**Schizosaccharomyces pombe spn4 (Septin homolog spn4)**

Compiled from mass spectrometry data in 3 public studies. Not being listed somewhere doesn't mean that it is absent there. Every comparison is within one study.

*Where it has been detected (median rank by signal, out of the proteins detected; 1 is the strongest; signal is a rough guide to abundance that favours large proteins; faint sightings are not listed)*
cultured cells; no. 1400 of 3000 (2 studies, 1300 to 1500)

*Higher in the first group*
Schizosaccharomyces pombe whole-cell lysates; phosphate-free medium for 12 h vs before starvation: 1.4×
Schizosaccharomyces pombe whole-cell lysates; phosphate-free medium for 24 h vs before starvation: 1.6×